Tc00.1047053503577.20, U2 splicing auxiliary factor, putative in Trypanosoma cruzi

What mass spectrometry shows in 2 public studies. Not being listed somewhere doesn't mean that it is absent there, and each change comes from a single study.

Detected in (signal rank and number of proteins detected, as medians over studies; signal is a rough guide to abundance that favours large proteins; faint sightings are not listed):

* cultured cells (Trypanosoma cruzi with Rattus norvegicus)	no. 280 of 3100 (1 study)
* epimastigotes	no. 920 of 7500 (1 study)
* amastigotes	no. 1200 of 4700 (1 study)
* cultured cells	no. 1400 of 3200 (1 study)
* trypomastigotes	no. 1600 of 3400 (1 study)

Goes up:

* Trypanosoma cruzi Sylvio X10 metacyclic trypomastigotes purified from culture vs Trypanosoma cruzi Sylvio X10 epimastigotes from axenic culture; metacyclic trypomastigotes vs epimastigotes: 1.6-fold (n=4)
* Trypanosoma cruzi Sylvio X10 amastigotes purified from infected H9-C2 cardiomyocyte cultures vs Trypanosoma cruzi Sylvio X10 epimastigotes from axenic culture; amastigotes vs epimastigotes: 6-fold (n=4)
* Trypanosoma cruzi Sylvio X10 cell culture-derived trypomastigotes from infected H9-C2 cardiomyocyte cultures vs Trypanosoma cruzi Sylvio X10 epimastigotes from axenic culture; cell-derived trypomastigotes vs epimastigotes: 3.4-fold (n=4)